# Pro-Leu

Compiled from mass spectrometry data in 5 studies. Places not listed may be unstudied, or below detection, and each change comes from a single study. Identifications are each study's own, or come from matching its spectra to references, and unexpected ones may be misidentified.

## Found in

• cecal contents (Mus musculus) — 1 study
• cecal contents (Mus musculus with Eggerthella lenta) — 1 study
• large intestine contents (Mus musculus) — 1 study
• large intestine contents (Mus musculus with Eggerthella lenta) — 1 study
• small intestine contents (Mus musculus) — 1 study
• small intestine contents (Mus musculus with Eggerthella lenta) — 1 study
• heart (Mus musculus) — 1 study
• liver (Mus musculus) — 1 study
• blood plasma (Mus musculus) — 1 study
• blood serum (Mus musculus) — 1 study
• feces (Mus musculus) — 1 study
• CD8+ T cells (Mus musculus) — 1 study

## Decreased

• grain-based chow vs low-fiber purified diet, both with anti-PD-1, in feces of female C57BL/6J mice bearing subcutaneous tumors: 3.8-fold (n=6)
• high-cellulose purified diet with 1.9% inulin vs low-fiber purified diet, both with anti-PD-1, in feces of female C57BL/6J mice bearing subcutaneous tumors: 13-fold (n=6)